**Oryza sativa Magnesium-chelatase subunit ChlH, chloroplastic (CHLH)**

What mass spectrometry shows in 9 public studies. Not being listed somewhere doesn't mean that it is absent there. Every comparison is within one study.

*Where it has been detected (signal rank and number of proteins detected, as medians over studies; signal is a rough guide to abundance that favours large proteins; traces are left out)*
  leaf	no. 630 of 4500 (6 studies, 340 to 4100)
  shoot	no. 860 of 4300 (1 study)
  seedling	no. 970 of 4200 (1 study)
  shoot (Oryza sativa with Rhizoctonia solani)	no. 1100 of 4300 (1 study)
  leaf (Oryza sativa with Magnaporthe oryzae)	no. 1000 of 1600 (1 study)
  seed	no. 3600 of 6000 (1 study)

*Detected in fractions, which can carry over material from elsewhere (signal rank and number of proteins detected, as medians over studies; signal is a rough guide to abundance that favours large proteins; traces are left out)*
  leaf, plasma membrane	no. 300 of 2000 (1 study)